== DDAH family member 2, ADMA-independent (DDAH2) in Macaca mulatta ==

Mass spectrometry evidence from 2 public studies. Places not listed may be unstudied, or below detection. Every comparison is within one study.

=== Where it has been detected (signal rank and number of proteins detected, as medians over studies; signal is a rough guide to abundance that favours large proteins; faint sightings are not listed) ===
• uterus  rank 240 of 4800 (1 study)
• ovary  rank 240 of 4400 (1 study)
• aortic arch  rank 300 of 4800 (1 study)
• lung  rank 340 of 6200 (1 study)
• fallopian tube  rank 370 of 6400 (1 study)
• femoral artery  rank 320 of 3500 (1 study)
• skin of back  rank 450 of 5300 (1 study)
• carotid artery  rank 470 of 4500 (1 study)
• thyroid gland  rank 600 of 5000 (1 study)
• femoral vein  rank 540 of 3300 (1 study)
• facial skin  rank 560 of 3400 (1 study)
• kidney  rank 750 of 5900 (1 study)
• cecum  rank 870 of 6500 (1 study)
• pituitary gland  rank 970 of 7200 (1 study)
• spleen  rank 920 of 6400 (1 study)
• ileocecum  rank 890 of 5300 (1 study)
• hypothalamus  rank 980 of 6100 (1 study)
• stomach  rank 1000 of 6600 (1 study)
• duodenum  rank 1400 of 5900 (1 study)
• heart  rank 1000 of 3300 (1 study)
• adrenal gland  rank 1500 of 7100 (1 study)
• pancreas  rank 1300 of 5300 (1 study)
• hippocampus  rank 1400 of 5800 (1 study)
• thymus  rank 1600 of 6800 (1 study)
• supramarginal gyrus  rank 1800 of 6200 (1 study)
• frontal pole  rank 2000 of 6000 (1 study)
• superior temporal gyrus  rank 2000 of 6000 (1 study)
• liver  rank 1900 of 4900 (1 study)

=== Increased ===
• albumin-depleted amniotic fluid from pregnant rhesus macaques | gestation day 110 vs day 85 | 1.5-fold (n=7)